CHMP4B, Charged multivesicular body protein 4B in Macaca mulatta [H9FPW6]

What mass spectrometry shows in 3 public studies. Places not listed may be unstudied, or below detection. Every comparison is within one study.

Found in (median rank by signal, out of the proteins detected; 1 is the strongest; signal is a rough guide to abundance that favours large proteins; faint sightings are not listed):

- hypothalamus	#820 of 6100 (1 study)
- frontal pole	#860 of 6000 (1 study)
- superior temporal gyrus	#920 of 6000 (1 study)
- supramarginal gyrus	#1000 of 6200 (1 study)
- spleen	#1100 of 6400 (1 study)
- facial skin	#810 of 3400 (1 study)
- fallopian tube	#1100 of 6400 (1 study)
- pituitary gland	#1200 of 7200 (1 study)
- duodenum	#1300 of 5900 (1 study)
- ovary	#1300 of 4400 (1 study)
- carotid artery	#1300 of 4500 (1 study)
- entorhinal cortex	#710 of 1300 (1 study)
- stomach	#1600 of 6600 (1 study)
- primary visual cortex	#790 of 1200 (1 study)
- femoral vein	#1400 of 3300 (1 study)
- thyroid gland	#1800 of 5000 (1 study)

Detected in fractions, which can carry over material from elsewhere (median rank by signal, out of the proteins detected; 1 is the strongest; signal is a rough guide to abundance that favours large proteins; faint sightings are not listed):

- prefrontal cortex, heat-stable fraction	#130 of 1200 (1 study)